Protein abundance in human K562 chronic myeloid leukaemia cells carrying a control guide RNA [1-363 of 6184]

K562 is a human chronic myeloid leukaemia cell line that grows in suspension and has erythroid features. These cells carried a non-targeting control guide RNA and were the reference for CRISPR knockout of CDS2, an enzyme of phosphatidylinositol synthesis. K562 expresses little CDS1.

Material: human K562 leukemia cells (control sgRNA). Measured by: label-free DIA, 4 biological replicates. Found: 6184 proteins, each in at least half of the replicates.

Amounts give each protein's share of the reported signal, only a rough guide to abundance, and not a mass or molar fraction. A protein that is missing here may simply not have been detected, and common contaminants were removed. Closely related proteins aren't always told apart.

rank	gene	protein	amount (%)
1	H4C1	Histone H4	4.9
2	H2AX	Histone H2AX	2.7
3	HSP90AA1/HSP90AB1	Heat shock protein HSP 90-alpha	1.2
4	ACTB	Actin, cytoplasmic 1	1
5	H3-3A	Histone H3.3	0.98
6	HSP90AB1	Heat shock protein HSP 90-beta	0.86
7	ENO1	Alpha-enolase	0.69
8	PPIA	Peptidyl-prolyl cis-trans isomerase A	0.64
9	TUBA4A/TUBA1C/TUBA8	Tubulin alpha-4A chain	0.61
10	RPS27A/UBA52	Ubiquitin-ribosomal protein eS31 fusion protein	0.58
11	HNRNPA2B1	Heterogeneous nuclear ribonucleoproteins A2/B1	0.57
12	NPM1	Nucleophosmin	0.55
13	EEF1A1/EEF1A1P5	Elongation factor 1-alpha 1	0.52
14	PRDX1	Peroxiredoxin-1	0.49
15	GAPDH	Glyceraldehyde-3-phosphate dehydrogenase	0.47
16	HNRNPU	Heterogeneous nuclear ribonucleoprotein U	0.44
17	VIM	Vimentin	0.41
18	HNRNPA1	Heterogeneous nuclear ribonucleoprotein A1	0.4
19	NME1/NME2	Nucleoside diphosphate kinase A	0.38
20	CLIC1	Chloride intracellular channel protein 1	0.38
21	ALDOA	Fructose-bisphosphate aldolase A	0.38
22	HSPE1	10 kDa heat shock protein, mitochondrial	0.36
23	HSPD1	60 kDa heat shock protein, mitochondrial	0.36
24	LDHB	L-lactate dehydrogenase B chain	0.35
25	HSPA5	Endoplasmic reticulum chaperone BiP	0.33
26	H2AC21	Histone H2A type 2-B	0.33
27	RPS14	Small ribosomal subunit protein uS11	0.32
28	RPL22	Large ribosomal subunit protein eL22	0.32
29	LDHA	L-lactate dehydrogenase A chain	0.32
30	CCT8	T-complex protein 1 subunit theta	0.32
31	MDH2	Malate dehydrogenase, mitochondrial	0.31
32	TUBA1C	Tubulin alpha-1C chain	0.31
33	RPL27A	Large ribosomal subunit protein uL15	0.31
34	RPS3	Small ribosomal subunit protein uS3	0.28
35	RPS6	Small ribosomal subunit protein eS6	0.27
36	NCL	Nucleolin	0.27
37	EEF2	Elongation factor 2	0.27
38	HSPA8	Heat shock cognate 71 kDa protein	0.26
39	H1-5	Histone H1.5	0.26
40	RPS8	Small ribosomal subunit protein eS8	0.26
41	HSPA9	Stress-70 protein, mitochondrial	0.26
42	PFN1	Profilin-1	0.26
43	SLC25A3	Solute carrier family 25 member 3	0.26
44	EIF5A	Eukaryotic translation initiation factor 5A-1	0.25
45	HNRNPC	Heterogeneous nuclear ribonucleoproteins C1/C2	0.25
46	SET	Protein SET	0.24
47	TUBB	Tubulin beta chain	0.23
48	RANBP1	Ran-specific GTPase-activating protein	0.23
49	RPL23A	Large ribosomal subunit protein uL23	0.23
50	CUL2	Cullin-2	0.22
51	HNRNPD	Heterogeneous nuclear ribonucleoprotein D0	0.22
52	TUFM	Elongation factor Tu, mitochondrial	0.22
53	RAN	GTP-binding nuclear protein Ran	0.21
54	PDIA3	Protein disulfide-isomerase A3	0.21
55	RACK1	Small ribosomal subunit protein RACK1	0.21
56	RPSA	Small ribosomal subunit protein uS2	0.21
57	FAU	Ubiquitin-like FUBI-ribosomal protein eS30 fusion protein	0.21
58	RPL18	Large ribosomal subunit protein eL18	0.21
59	RPS26/RPS26P11	Small ribosomal subunit protein eS26	0.21
60	RPL19	Large ribosomal subunit protein eL19	0.2
61	TPI1	Triosephosphate isomerase	0.2
62	RPL14	Large ribosomal subunit protein eL14	0.2
63	ATP5F1B	ATP synthase F(1) complex subunit beta, mitochondrial	0.2
64	RPL7	Large ribosomal subunit protein uL30	0.19
65	RPL6	Large ribosomal subunit protein eL6	0.18
66	HMGA1	High mobility group protein HMG-I/HMG-Y	0.18
67	YWHAE	14-3-3 protein epsilon	0.18
68	PA2G4	Proliferation-associated protein 2G4	0.18
69	ANXA1	Annexin A1	0.18
70	PPIB	Peptidyl-prolyl cis-trans isomerase B	0.18
71	PRDX6	Peroxiredoxin-6	0.17
72	H2AZ1/H2AZ2	Histone H2A.Z	0.17
73	PKM	Pyruvate kinase PKM	0.17
74	ATP5F1A	ATP synthase F(1) complex subunit alpha, mitochondrial	0.17
75	HSP90B1	Endoplasmin	0.17
76	H1-2	Histone H1.2	0.17
77	RPL13	Large ribosomal subunit protein eL13	0.17
78	RPS18	Small ribosomal subunit protein uS13	0.17
79	RPS13	Small ribosomal subunit protein uS15	0.17
80	RPL29	Large ribosomal subunit protein eL29	0.16
81	YWHAZ	14-3-3 protein zeta/delta	0.16
82	RPL13A	Large ribosomal subunit protein uL13	0.16
83	SOD1	Superoxide dismutase [Cu-Zn]	0.16
84	RPL7A	Large ribosomal subunit protein eL8	0.16
85	HNRNPR/SYNCRIP	Heterogeneous nuclear ribonucleoprotein R	0.16
86	RPS4X	Small ribosomal subunit protein eS4, X isoform	0.16
87	RPL30	Large ribosomal subunit protein eL30	0.16
88	RPL15	Large ribosomal subunit protein eL15	0.16
89	RPL31	Large ribosomal subunit protein eL31	0.15
90	NONO	Non-POU domain-containing octamer-binding protein	0.15
91	RPS16	Small ribosomal subunit protein uS9	0.15
92	CFL1	Cofilin-1	0.15
93	ARF3/ARF1	ADP-ribosylation factor 3	0.15
94	RBMX/RBMXL1	RNA-binding motif protein, X chromosome	0.15
95	RPS25	Small ribosomal subunit protein eS25	0.15
96	RPS28	Small ribosomal subunit protein eS28	0.15
97	GSTO1	Glutathione S-transferase omega-1	0.15
98	LCP1	Plastin-2	0.15
99	SUB1	Activated RNA polymerase II transcriptional coactivator p15	0.15
100	HNRNPM	Heterogeneous nuclear ribonucleoprotein M	0.15
101	RPS2	Small ribosomal subunit protein uS5	0.15
102	CALR	Calreticulin	0.15
103	STMN2	Stathmin-2	0.14
104	STIP1	Stress-induced-phosphoprotein 1	0.14
105	MSN	Moesin	0.14
106	SSBP1	Single-stranded DNA-binding protein, mitochondrial	0.14
107	HSPA1A/HSPA1B	Heat shock 70 kDa protein 1A	0.14
108	FUS/TAF15	RNA-binding protein FUS	0.14
109	CCT4	T-complex protein 1 subunit delta	0.14
110	TALDO1	Transaldolase	0.14
111	LMNA/LMNB1/LMNB2	Prelamin-A/C	0.14
112	RPL27	Large ribosomal subunit protein eL27	0.14
113	RPS9	Small ribosomal subunit protein uS4	0.13
114	PAICS	Bifunctional phosphoribosylaminoimidazole carboxylase/phosphoribosylaminoimidazole succinocarboxamide synthetase	0.13
115	RPS15A	Small ribosomal subunit protein uS8	0.13
116	SLC25A5	ADP/ATP translocase 2	0.13
117	VDAC2	Non-selective voltage-gated ion channel VDAC2	0.13
118	YWHAG	14-3-3 protein gamma	0.13
119	RPS3A	Small ribosomal subunit protein eS1	0.13
120	TRAP1	Heat shock protein 75 kDa, mitochondrial	0.13
121	PTPN11	Tyrosine-protein phosphatase non-receptor type 11	0.13
122	RPLP0	Large ribosomal subunit protein uL10	0.13
123	RPL12	Large ribosomal subunit protein uL11	0.13
124	RPL26/RPL26L1	Large ribosomal subunit protein uL24	0.13
125	RPS27/RPS27L	Small ribosomal subunit protein eS27	0.13
126	RPL35	Large ribosomal subunit protein uL29	0.13
127	RPL24	Large ribosomal subunit protein eL24	0.13
128	HSPA1L	Heat shock 70 kDa protein 1-like	0.13
129	RPS19	Small ribosomal subunit protein eS19	0.13
130	RPL32	Large ribosomal subunit protein eL32	0.12
131	RPL10A	Large ribosomal subunit protein uL1	0.12
132	CCT3	T-complex protein 1 subunit gamma	0.12
133	LGALS1	Galectin-1	0.12
134	RPL4	Large ribosomal subunit protein uL4	0.12
135	TXN	Thioredoxin	0.12
136	HMGB2	High mobility group protein B2	0.12
137	EIF4A1	Eukaryotic initiation factor 4A-I	0.12
138	CANX	Calnexin	0.12
139	RPL8	Large ribosomal subunit protein uL2	0.12
140	CCT6A	T-complex protein 1 subunit zeta	0.12
141	LMNB1	Lamin-B1	0.12
142	NME2P1	Putative nucleoside diphosphate kinase	0.12
143	PRDX2	Peroxiredoxin-2	0.11
144	PGK1	Phosphoglycerate kinase 1	0.11
145	P4HB	Protein disulfide-isomerase	0.11
146	NUDC	Nuclear migration protein nudC	0.11
147	PARK7	Parkinson disease protein 7	0.11
148	BLVRB	Flavin reductase (NADPH)	0.11
149	FSCN1	Fascin	0.11
150	HNRNPF	Heterogeneous nuclear ribonucleoprotein F	0.11
151	PGD	6-phosphogluconate dehydrogenase, decarboxylating	0.11
152	YBX1	Y-box-binding protein 1	0.11
153	UBE2L3	Ubiquitin-conjugating enzyme E2 L3	0.11
154	PCBP1	Poly(rC)-binding protein 1	0.11
155	RPS11	Small ribosomal subunit protein uS17	0.11
156	RPS7	Small ribosomal subunit protein eS7	0.11
157	RPL3	Large ribosomal subunit protein uL3	0.11
158	RAB35	Ras-related protein Rab-35	0.11
159	VCP	Transitional endoplasmic reticulum ATPase	0.11
160	MIF	Macrophage migration inhibitory factor	0.11
161	RPL5	Large ribosomal subunit protein uL18	0.11
162	CKB	Creatine kinase B-type	0.1
163	RPL23	Large ribosomal subunit protein uL14	0.1
164	SFPQ	Splicing factor, proline- and glutamine-rich	0.1
165	RPL10	Large ribosomal subunit protein uL16	0.1
166	RPL34	Large ribosomal subunit protein eL34	0.1
167	RPS5	Small ribosomal subunit protein uS7	0.1
168	ETFB	Electron transfer flavoprotein subunit beta	0.1
169	LRRC59	Leucine-rich repeat-containing protein 59	0.1
170	UBE2N	Ubiquitin-conjugating enzyme E2 N	0.1
171	RAP1B/RAP1A	Ras-related protein Rap-1b	0.1
172	GDI2	Rab GDP dissociation inhibitor beta	0.1
173	ANP32B	Acidic leucine-rich nuclear phosphoprotein 32 family member B	0.1
174	KRT8	Keratin, type II cytoskeletal 8	0.1
175	STMN1	Stathmin	0.099
176	TPM3	Tropomyosin alpha-3 chain	0.099
177	SUMO3/SUMO2	Small ubiquitin-related modifier 3	0.098
178	RPL17	Large ribosomal subunit protein uL22	0.097
179	RPS12	Small ribosomal subunit protein eS12	0.097
180	VAPA	Vesicle-associated membrane protein-associated protein A	0.097
181	PHB2	Prohibitin-2	0.097
182	HMGB1	High mobility group protein B1	0.095
183	KHDRBS1	KH domain-containing, RNA-binding, signal transduction-associated protein 1	0.094
184	CS	Citrate synthase, mitochondrial	0.093
185	NASP	Nuclear autoantigenic sperm protein	0.093
186	HNRNPL	Heterogeneous nuclear ribonucleoprotein L	0.093
187	ATP5PO	ATP synthase peripheral stalk subunit OSCP, mitochondrial	0.093
188	YWHAB	14-3-3 protein beta/alpha	0.092
189	TFRC	Transferrin receptor protein 1	0.091
190	DHX9	ATP-dependent RNA helicase A	0.091
191	PABPC1	Polyadenylate-binding protein 1	0.091
192	RPS20	Small ribosomal subunit protein uS10	0.091
193	RPLP2	Large ribosomal subunit protein P2	0.091
194	CALU	Calumenin	0.09
195	PCBP3/PCBP1/PCBP2	Poly(rC)-binding protein 3	0.09
196	ILF3	Interleukin enhancer-binding factor 3	0.09
197	AARS1	Alanine--tRNA ligase, cytoplasmic	0.09
198	RPS21	Small ribosomal subunit protein eS21	0.09
199	PHB1	Prohibitin 1	0.089
200	ANXA2	Annexin A2	0.089
201	CCT7	T-complex protein 1 subunit eta	0.089
202	CCT2	T-complex protein 1 subunit beta	0.088
203	GPI	Glucose-6-phosphate isomerase	0.088
204	EPRS1	Bifunctional glutamate/proline--tRNA ligase	0.087
205	RPL36A	Large ribosomal subunit protein eL42	0.087
206	SHMT2	Serine hydroxymethyltransferase, mitochondrial	0.087
207	YARS1	Tyrosine--tRNA ligase, cytoplasmic	0.086
208	PRDX3	Thioredoxin-dependent peroxide reductase, mitochondrial	0.085
209	TRIM28	Transcription intermediary factor 1-beta	0.085
210	MAGOH/MAGOHB	Protein mago nashi homolog	0.085
211	FBL	rRNA 2'-O-methyltransferase fibrillarin	0.084
212	SNRPGP15/SNRPG	Putative small nuclear ribonucleoprotein G-like protein 15	0.084
213	AK2	Adenylate kinase 2, mitochondrial	0.084
214	RCC2	Protein RCC2	0.084
215	EWSR1	RNA-binding protein EWS	0.084
216	PTBP3/PTBP1	Polypyrimidine tract-binding protein 3	0.084
217	PDIA6	Protein disulfide-isomerase A6	0.083
218	SND1	Staphylococcal nuclease domain-containing protein 1	0.082
219	DDX39B	Spliceosome RNA helicase DDX39B	0.081
220	IMPDH2	Inosine-5'-monophosphate dehydrogenase 2	0.081
221	CCT5	T-complex protein 1 subunit epsilon	0.081
222	MARS1	Methionine--tRNA ligase, cytoplasmic	0.081
223	RSL1D1	Ribosomal L1 domain-containing protein 1	0.08
224	RPS23	Small ribosomal subunit protein uS12	0.08
225	NACA	Nascent polypeptide-associated complex subunit alpha, muscle-specific form	0.079
226	YWHAQ	14-3-3 protein theta	0.079
227	RPL18A	Large ribosomal subunit protein eL20	0.078
228	UBE2V1/UBE2V2	Ubiquitin-conjugating enzyme E2 variant 1	0.078
229	PSMA1	Proteasome subunit alpha type-1	0.078
230	EEF1D	Elongation factor 1-delta	0.078
231	GMPS	GMP synthase [glutamine-hydrolyzing]	0.077
232	WARS1	Tryptophan--tRNA ligase, cytoplasmic	0.077
233	KRT18	Keratin, type I cytoskeletal 18	0.077
234	ETFA	Electron transfer flavoprotein subunit alpha, mitochondrial	0.076
235	CLTC	Clathrin heavy chain 1	0.076
236	NOP58	Nucleolar protein 58	0.076
237	TCP1	T-complex protein 1 subunit alpha	0.076
238	AHCY	Adenosylhomocysteinase	0.076
239	MDH1	Malate dehydrogenase, cytoplasmic	0.076
240	PHGDH	D-3-phosphoglycerate dehydrogenase	0.076
241	MACROH2A1/MACROH2A2	Core histone macro-H2A.1	0.076
242	GART	Trifunctional purine biosynthetic protein adenosine-3	0.075
243	KPNB1	Importin subunit beta-1	0.075
244	DDX21	Nucleolar RNA helicase 2	0.075
245	CRKL	Crk-like protein	0.074
246	TUBB4B	Tubulin beta-4B chain	0.073
247	SRSF1	Serine/arginine-rich splicing factor 1	0.072
248	PTGES3	Prostaglandin E synthase 3	0.072
249	FLNA	Filamin-A	0.072
250	ACLY	ATP-citrate synthase	0.071
251	PSMB6	Proteasome subunit beta type-6	0.071
252	ATP5MG	ATP synthase F(0) complex subunit g, mitochondrial	0.07
253	PRKCSH	Glucosidase 2 subunit beta	0.07
254	HINT1	Adenosine 5'-monophosphoramidase HINT1	0.07
255	FH	Fumarate hydratase, mitochondrial	0.069
256	POLD1	DNA polymerase delta catalytic subunit	0.069
257	SSB	Lupus La protein	0.069
258	ARHGDIA	Rho GDP-dissociation inhibitor 1	0.069
259	PGAM1	Phosphoglycerate mutase 1	0.069
260	SNRPD2	Small nuclear ribonucleoprotein Sm D2	0.069
261	TBCA	Tubulin-specific chaperone A	0.068
262	LBR	Delta(14)-sterol reductase LBR	0.068
263	VCL	Vinculin	0.067
264	HNRNPDL	Heterogeneous nuclear ribonucleoprotein D-like	0.067
265	VDAC1	Non-selective voltage-gated ion channel VDAC1	0.067
266	RPL9	Large ribosomal subunit protein uL6	0.066
267	FKBP1A	Peptidyl-prolyl cis-trans isomerase FKBP1A	0.066
268	RAB5A/RAB5C/RAB5B	Ras-related protein Rab-5A	0.064
269	RPL21	Large ribosomal subunit protein eL21	0.064
270	COMT	Catechol O-methyltransferase	0.064
271	XRCC6	X-ray repair cross-complementing protein 6	0.064
272	RPL38	Large ribosomal subunit protein eL38	0.063
273	NARS1	Asparagine--tRNA ligase, cytoplasmic	0.063
274	G6PD	Glucose-6-phosphate 1-dehydrogenase	0.063
275	HSPB1	Heat shock protein beta-1	0.063
276	UVRAG	UV radiation resistance-associated gene protein	0.063
277	RBBP4/RBBP7	Histone-binding protein RBBP4	0.063
278	ANP32A	Acidic leucine-rich nuclear phosphoprotein 32 family member A	0.063
279	PTBP1	Polypyrimidine tract-binding protein 1	0.063
280	SRSF3	Serine/arginine-rich splicing factor 3	0.063
281	HYOU1	Hypoxia up-regulated protein 1	0.062
282	CDC37	Hsp90 co-chaperone Cdc37	0.062
283	DDX5	Probable ATP-dependent RNA helicase DDX5	0.062
284	RPS17	Small ribosomal subunit protein eS17	0.062
285	PRKDC	DNA-dependent protein kinase catalytic subunit	0.062
286	CACYBP	Calcyclin-binding protein	0.062
287	RPL35A	Large ribosomal subunit protein eL33	0.062
288	PYCR1/PYCR2	Pyrroline-5-carboxylate reductase 1, mitochondrial	0.061
289	LRPPRC	Leucine-rich PPR motif-containing protein, mitochondrial	0.061
290	UROD	Uroporphyrinogen decarboxylase	0.061
291	RPL36	Large ribosomal subunit protein eL36	0.061
292	GOT2	Aspartate aminotransferase, mitochondrial	0.061
293	XRCC5	X-ray repair cross-complementing protein 5	0.061
294	EEF1B2	Elongation factor 1-beta	0.061
295	DLD	Dihydrolipoyl dehydrogenase, mitochondrial	0.06
296	PSMA4	Proteasome subunit alpha type-4	0.06
297	PSMA6	Proteasome subunit alpha type-6	0.06
298	FASN	Fatty acid synthase	0.06
299	CYCS	Cytochrome c	0.06
300	H3-7	Histone H3-7	0.06
301	H1-10	Histone H1.10	0.06
302	ACAT1	Acetyl-CoA acetyltransferase, mitochondrial	0.059
303	PCNA	Proliferating cell nuclear antigen	0.059
304	ATP5MC1/ATP5MC3/ATP5MC2	ATP synthase F(0) complex subunit C1, mitochondrial	0.059
305	DARS1	Aspartate--tRNA ligase, cytoplasmic	0.058
306	SLC25A1	Tricarboxylate transport protein, mitochondrial	0.058
307	EIF4B	Eukaryotic translation initiation factor 4B	0.058
308	IGF2BP1	Insulin-like growth factor 2 mRNA-binding protein 1	0.057
309	PRDX5	Peroxiredoxin-5, mitochondrial	0.057
310	SERBP1	SERPINE1 mRNA-binding protein 1	0.057
311	TARS1	Threonine--tRNA ligase 1, cytoplasmic	0.057
312	APRT	Adenine phosphoribosyltransferase	0.057
313	HSPA4	Heat shock 70 kDa protein 4	0.057
314	FBLL1	RNA 2'-O-methyltransferase FBLL1	0.056
315	VAT1	Synaptic vesicle membrane protein VAT-1 homolog	0.056
316	FDPS	Farnesyl pyrophosphate synthase	0.056
317	PPA1	Inorganic pyrophosphatase	0.056
318	ACTN4	Alpha-actinin-4	0.056
319	PSMA7	Proteasome subunit alpha type-7	0.055
320	PSMA5	Proteasome subunit alpha type-5	0.055
321	SSR1	Translocon-associated protein subunit alpha	0.055
322	SRSF7	Serine/arginine-rich splicing factor 7	0.055
323	PEBP1	Phosphatidylethanolamine-binding protein 1	0.054
324	CSE1L	Exportin-2	0.054
325	HNRNPH3	Heterogeneous nuclear ribonucleoprotein H3	0.054
326	EIF3D	Eukaryotic translation initiation factor 3 subunit D	0.054
327	TPM1	Tropomyosin alpha-1 chain	0.054
328	DCAF7	DDB1- and CUL4-associated factor 7	0.053
329	EIF4H	Eukaryotic translation initiation factor 4H	0.053
330	TOMM40	Mitochondrial import receptor subunit TOM40 homolog	0.053
331	TAF15	TATA-binding protein-associated factor 2N	0.053
332	CALM1/CALM2/CALM3	Calmodulin-1	0.053
333	HSD17B10	3-hydroxyacyl-CoA dehydrogenase type-2	0.053
334	RPN1	Dolichyl-diphosphooligosaccharide--protein glycosyltransferase subunit 1	0.053
335	SERPINB6	Serpin B6	0.053
336	HNRNPH1	Heterogeneous nuclear ribonucleoprotein H	0.053
337	ASNS	Asparagine synthetase [glutamine-hydrolyzing]	0.052
338	PARP1	Poly [ADP-ribose] polymerase 1	0.052
339	RPS15	Small ribosomal subunit protein uS19	0.052
340	DLAT	Dihydrolipoyllysine-residue acetyltransferase component of pyruvate dehydrogenase complex, mitochondrial	0.052
341	ATAD2	ATPase family AAA domain-containing protein 2	0.052
342	KHSRP	Far upstream element-binding protein 2	0.052
343	UBE2D3/UBE2D2	Ubiquitin-conjugating enzyme E2 D3	0.051
344	FERMT3	Fermitin family homolog 3	0.051
345	PSMD13	26S proteasome non-ATPase regulatory subunit 13	0.051
346	NUP93	Nuclear pore complex protein Nup93	0.051
347	UBE2I	SUMO-conjugating enzyme UBC9	0.051
348	RBM28	RNA-binding protein 28	0.051
349	MGST2	Microsomal glutathione S-transferase 2	0.051
350	HDGF	Hepatoma-derived growth factor	0.051
351	ELAVL1	ELAV-like protein 1	0.051
352	SYNCRIP	Heterogeneous nuclear ribonucleoprotein Q	0.051
353	RAB1A	Ras-related protein Rab-1A	0.05
354	GLS2	Glutaminase liver isoform, mitochondrial	0.049
355	ATIC	Bifunctional purine biosynthesis protein ATIC	0.049
356	PDIA4	Protein disulfide-isomerase A4	0.049
357	PSMB1	Proteasome subunit beta type-1	0.049
358	FUBP1	Far upstream element-binding protein 1	0.049
359	EIF4A3	Eukaryotic initiation factor 4A-III	0.049
360	MATR3	Matrin-3	0.049
361	CMBL	Carboxymethylenebutenolidase homolog	0.049
362	ATP5PD	ATP synthase peripheral stalk subunit d, mitochondrial	0.048
363	ANXA5	Annexin A5	0.048

Histones rank at the very top, with histone H4 the most abundant protein, and nuclear RNA-binding proteins such as the hnRNPs are prominent, while vimentin ranks lower down.